**Mepce (RNA methyltransferase) in Rattus norvegicus [G3V656]**

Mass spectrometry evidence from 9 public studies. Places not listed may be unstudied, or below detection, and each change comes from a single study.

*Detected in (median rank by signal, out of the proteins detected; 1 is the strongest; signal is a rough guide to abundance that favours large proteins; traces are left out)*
PC12 cells | no. 720 of 3900 (1 study)
NR8383 cells | no. 1000 of 6000 (1 study)
INS-1 cells | no. 1800 of 5000 (1 study)
submandibular gland | no. 2400 of 4700 (1 study)
INS-1E cells | no. 2900 of 6300 (2 studies, 1600 to 4100)
cultured neuronal cells | no. 3600 of 6300 (1 study)
bone marrow mesenchymal stromal cells | no. 4200 of 7300 (1 study)

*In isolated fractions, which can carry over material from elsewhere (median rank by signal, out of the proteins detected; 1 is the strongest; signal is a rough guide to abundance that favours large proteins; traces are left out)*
INS-1E cells, nucleus | no. 2300 of 9300 (1 study)

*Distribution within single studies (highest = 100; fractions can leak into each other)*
fractions of INS-1E cells: nucleus 100, membranes 55, whole 38, cytoplasm 24

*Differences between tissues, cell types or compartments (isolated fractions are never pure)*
Rattus norvegicus INS-1E cells | cytoplasm vs total lysate | 2x lower (n=3)
Rattus norvegicus INS-1E cells | nucleus vs total lysate | 2.5x higher (n=3)

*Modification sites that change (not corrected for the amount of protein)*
S126 phosphorylation (G3V656): differentiated rat L6 myotubes | DNP vs untreated | 3x higher (n=4)
T188 phosphorylation (G3V656): differentiated rat L6 myotubes | hyperosmotic stress vs untreated | 1.6x lower (n=3)